**PNLIPRP2 Triacylglycerol lipase in Sus scrofa [F1S4T6]**

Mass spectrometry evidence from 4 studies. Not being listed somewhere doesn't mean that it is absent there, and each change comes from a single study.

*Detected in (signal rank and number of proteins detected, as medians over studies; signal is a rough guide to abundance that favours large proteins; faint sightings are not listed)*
feces (microbial community with Sus scrofa domesticus)  rank 23 of 160 (1 study)
pancreas  rank 450 of 6500 (2 studies, 380 to 510)
jejunum  rank 650 of 3500 (1 study)
ileum  rank 800 of 3300 (1 study)
proximal colon  rank 1100 of 3500 (1 study)
cecum  rank 1100 of 3500 (1 study)